Protein abundance in Pseudomonas aeruginosa PAO1 cultures treated with darobactin [1-224 of 3366]

Pseudomonas aeruginosa PAO1 cultures were exposed to darobactin for five hours, and whole-cell pellets were digested and analysed by label-free mass spectrometry. Darobactin is a small, modified peptide antibiotic that binds the lateral gate of BamA. This stops the BAM complex from folding and inserting new proteins into the outer membrane of Gram-negative bacteria, and here it serves as a known BAM inhibitor for comparison with L-type pyocins.

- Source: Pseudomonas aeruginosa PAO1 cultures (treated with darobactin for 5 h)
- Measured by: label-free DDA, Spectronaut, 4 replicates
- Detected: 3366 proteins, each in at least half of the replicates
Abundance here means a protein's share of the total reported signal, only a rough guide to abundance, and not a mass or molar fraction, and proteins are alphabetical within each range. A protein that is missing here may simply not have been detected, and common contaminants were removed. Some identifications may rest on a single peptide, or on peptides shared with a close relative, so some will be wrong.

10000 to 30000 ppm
gene	protein name
atpD	ATP synthase subunit beta
fliC	B-type flagellin
groEL	Chaperonin GroEL
groES	Co-chaperonin GroES
hupB	DNA-binding protein HU-beta
oprF	Outer membrane porin F
oprI	Major outer membrane lipoprotein
rpsP	Small ribosomal subunit protein bS16
tufA	Elongation factor Tu

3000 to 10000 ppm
gene name	protein
aceE	Pyruvate dehydrogenase E1 component
ahpC	Alkyl hydroperoxide reductase C
atpA	ATP synthase subunit alpha
dnaK	Chaperone protein DnaK
etfB	Electron transfer flavoprotein subunit beta
fusA	Elongation factor G 1
fusB	Elongation factor G 2
gdhB	NAD-specific glutamate dehydrogenase
hpd	4-hydroxyphenylpyruvate dioxygenase
lpdG	Dihydrolipoyl dehydrogenase
ndk	Nucleoside diphosphate kinase
PA0456	Probable cold-shock protein
PA1053	Glycine zipper 2TM domain-containing protein
PA3529	Probable peroxidase
pal	Peptidoglycan-associated lipoprotein
pilA	Type IV major pilin protein PilA
rplA	Large ribosomal subunit protein uL1
rplB	Large ribosomal subunit protein uL2
rplC	Large ribosomal subunit protein uL3
rplD	Large ribosomal subunit protein uL4
rplE	Large ribosomal subunit protein uL5
rplF	Large ribosomal subunit protein uL6
rplI	Large ribosomal subunit protein bL9
rplJ	Large ribosomal subunit protein uL10
rplK	Large ribosomal subunit protein uL11
rplO	Large ribosomal subunit protein uL15
rplR	Large ribosomal subunit protein uL18
rplS	Large ribosomal subunit protein bL19
rplU	Large ribosomal subunit protein bL21
rplV	Large ribosomal subunit protein uL22
rplX	Large ribosomal subunit protein uL24
rplY	Large ribosomal subunit protein bL25
rpmB	Large ribosomal subunit protein bL28
rpmF	Large ribosomal subunit protein bL32
rpoA	DNA-directed RNA polymerase subunit alpha
rpoB	DNA-directed RNA polymerase subunit beta
rpoC	DNA-directed RNA polymerase subunit beta'
rpsA	Small ribosomal subunit protein bS1
rpsC	Small ribosomal subunit protein uS3
rpsD	Small ribosomal subunit protein uS4
rpsE	Small ribosomal subunit protein uS5
rpsG	Small ribosomal subunit protein uS7
rpsI	Small ribosomal subunit protein uS9
rpsJ	Small ribosomal subunit protein uS10
rpsK	Small ribosomal subunit protein uS11
rpsM	Small ribosomal subunit protein uS13
rpsN	Small ribosomal subunit protein uS14
rpsQ	Small ribosomal subunit protein uS17
rpsT	Small ribosomal subunit protein bS20
sodB	Superoxide dismutase [Fe]
sucC	Succinate--CoA ligase [ADP-forming] subunit beta
sucD	Succinate--CoA ligase [ADP-forming] subunit alpha
tig	Trigger factor
tsf	Elongation factor Ts

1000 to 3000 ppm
gene	description
accB	Biotin carboxyl carrier protein of acetyl-CoA carboxylase
accC	Biotin carboxylase
aceF	Dihydrolipoyllysine-residue acetyltransferase component of pyruvate dehydrogenase complex
acnB	Aconitate hydratase B
adk	Adenylate kinase
ahcY	Adenosylhomocysteinase
arcA	Arginine deiminase
arcB	Ornithine carbamoyltransferase, catabolic
arcC	Carbamate kinase
aruC	Succinylornithine transaminase/acetylornithine aminotransferase
atoB	Acetyl-CoA acetyltransferase
atpF	ATP synthase subunit b
atpH	ATP synthase subunit delta
bauC	Malonate-semialdehyde dehydrogenase
carB	Carbamoyl phosphate synthase large chain
clpB	Chaperone protein ClpB
clpP2	ATP-dependent Clp protease proteolytic subunit 2
cspA	Major cold shock protein CspA
davT	5-aminovalerate aminotransferase DavT
dksA	RNA polymerase-binding transcription factor DksA
efp	Elongation factor P
eno	Enolase
etfA	Electron transfer flavoprotein subunit alpha
ettA	Energy-dependent translational throttle protein EttA
fabG	3-oxoacyl-[acyl-carrier-protein] reductase FabG
fahA	fumarylacetoacetase
fpr	Ferredoxin--NADP reductase
frr	Ribosome-recycling factor
ftsZ	Cell division protein FtsZ
fumC2	Fumarate hydratase class II 2
greA	Transcription elongation factor GreA
guaB	Inosine-5'-monophosphate dehydrogenase
hflC	Protein HflC
hflK	Protein HflK
htpG	Chaperone protein HtpG
icd	Isocitrate dehydrogenase
icmP	Insulin-cleaving metalloproteinase outer membrane protein
idh	Isocitrate dehydrogenase
ilvC	Ketol-acid reductoisomerase (NADP(+))
infA	Translation initiation factor IF-1
infB	Translation initiation factor IF-2
lysS	Lysine--tRNA ligase
metK	S-adenosylmethionine synthase
mexA	Multidrug resistance protein MexA
minD	Septum site-determining protein MinD
mucD	Probable periplasmic serine endoprotease DegP-like
mvaT	MvaT
nrdA	Ribonucleoside-diphosphate reductase
nusA	Transcription termination/antitermination protein NusA
nusG	Transcription termination/antitermination protein NusG
oprD	Porin D
oprG	Outer membrane protein OprG
PA0070	Glycine zipper domain-containing protein
PA0207	Probable transcriptional regulator
PA0833	OmpA-like domain-containing protein
PA1159	Probable cold-shock protein
PA1660	Type VI secretion system baseplate subunit TssF
PA2331	Carboxymuconolactone decarboxylase-like domain-containing protein
PA2553	Probable acyl-CoA thiolase
PA2667	MvaT DNA-binding domain-containing protein
PA3001	Glyceraldehyde-3-phosphate dehydrogenase
PA3262	Peptidyl-prolyl cis-trans isomerase
PA3309	UspA domain-containing protein
PA3691	DUF4398 domain-containing protein
PA3729	Flotillin family protein
PA3940	Probable DNA binding protein
PA4431	Ubiquinol-cytochrome c reductase iron-sulfur subunit
PA5046	Malic enzyme
PA5178	Peptidoglycan-binding protein LysM
PA5339	RidA family protein
pchD	Pyochelin synthase PchD
pchE	Pyochelin synthetase PchE
pckA	Phosphoenolpyruvate carboxykinase (ATP)
pctA	Methyl-accepting chemotaxis protein PctA
pgk	Phosphoglycerate kinase
phaF	Polyhydroxyalkanoate synthesis protein PhaF
phhB	Pterin-4-alpha-carbinolamine dehydratase
phzB1	Phenazine biosynthesis protein PhzB1
phzS	5-methylphenazine-1-carboxylate 1-monooxygenase
pnp	Polyribonucleotide nucleotidyltransferase
ppiB	Peptidyl-prolyl cis-trans isomerase
ppsA	Phosphoenolpyruvate synthase
prs	Ribose-phosphate pyrophosphokinase
purA	Adenylosuccinate synthetase
putA	Bifunctional protein PutA
pvdA	L-ornithine N(5)-monooxygenase
pyrG	CTP synthase
recA	Protein RecA
rplM	Large ribosomal subunit protein uL13
rplN	Large ribosomal subunit protein uL14
rplP	Large ribosomal subunit protein uL16
rplQ	Large ribosomal subunit protein bL17
rplW	Large ribosomal subunit protein uL23
rpmA	Large ribosomal subunit protein bL27
rpmC	Large ribosomal subunit protein uL29
rpmD	Large ribosomal subunit protein uL30
rpmE	Large ribosomal subunit protein bL31
rpmG	Large ribosomal subunit protein bL33
rpmJ	Large ribosomal subunit protein bL36A
rpsB	Small ribosomal subunit protein uS2
rpsH	Small ribosomal subunit protein uS8
rpsL	Small ribosomal subunit protein uS12
rpsO	Small ribosomal subunit protein uS15
rpsR	Small ribosomal subunit protein bS18
rpsU	Small ribosomal subunit protein bS21
sdhA	Succinate dehydrogenase flavoprotein subunit
sdhB	Succinate dehydrogenase iron-sulfur subunit
ssb	Single-stranded DNA-binding protein
sucA	oxoglutarate dehydrogenase (succinyl-transferring)
sucB	Dihydrolipoyllysine-residue succinyltransferase component of 2-oxoglutarate dehydrogenase complex
tktA	Transketolase
wbpA	UDP-N-acetyl-D-glucosamine 6-dehydrogenase
wbpB	UDP-N-acetyl-2-amino-2-deoxy-D-glucuronate oxidase
yidC	Membrane protein insertase YidC

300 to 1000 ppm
gene name	name
accD	Acetyl-coenzyme A carboxylase carboxyl transferase subunit beta
algP	Transcriptional regulatory protein AlgP
aspC	Aspartate aminotransferase
atpG	ATP synthase gamma chain
bamB	Outer membrane protein assembly factor BamB
dnaN	Beta sliding clamp
fimV	Motility hub protein FimV
gcvP1	Glycine dehydrogenase (decarboxylating) 1
gcvT2	aminomethyltransferase
glnA	Glutamine synthetase
glyA3	Serine hydroxymethyltransferase 3
hcp1	Protein hcp1
hupA	DNA-binding protein HU-alpha
ilvE	Branched-chain-amino-acid aminotransferase
infC	Translation initiation factor IF-3
lpdV	Dihydrolipoyl dehydrogenase
lptE	LPS-assembly lipoprotein LptE
mnmA	tRNA-specific 2-thiouridylase MnmA
mqo1	Probable malate:quinone oxidoreductase 1
mreB	Cell shape-determining protein MreB
nrdB	Ribonucleoside-diphosphate reductase subunit beta
oprM	Outer membrane protein OprM
PA0329	UPF0339 protein PA0329
PA0399	cysteine synthase
PA0537	LemA family protein
PA0745	Probable enoyl-CoA hydratase/isomerase
PA0962	Probable dna-binding stress protein
PA2197	Enoyl reductase (ER) domain-containing protein
PA2760	Probable outer membrane protein
PA3031	Lipoprotein YgdI/YgdR-like SH3-like domain-containing protein
PA4639	Lipoprotein
PA5245	Glyoxalase
PA5258	Heme biosynthesis operon protein HemX
pagL	Lipid A deacylase PagL
pchF	Pyochelin synthetase PchF
phhC	Aromatic-amino-acid aminotransferase
pqsB	2-heptyl-4(1H)-quinolone synthase subunit PqsB
pykA	Pyruvate kinase
rho	Transcription termination factor Rho
rne	Ribonuclease E
rplL	Large ribosomal subunit protein bL12
rplT	Large ribosomal subunit protein bL20
rpsF	Small ribosomal subunit protein bS6
secD	Protein translocase subunit SecD
serA	D-3-phosphoglycerate dehydrogenase
sthA	Soluble pyridine nucleotide transhydrogenase
trxA	Thioredoxin

Translation and folding machinery dominates the top of the list: elongation factor Tu, GroEL, GroES, DnaK, trigger factor and many ribosomal proteins. Abundant cell-envelope proteins are also prominent, among them the porin OprF, the major lipoprotein OprI and the peptidoglycan-associated lipoprotein Pal. Because all cultures were treated, these levels describe cells under BAM inhibition, not untreated growth.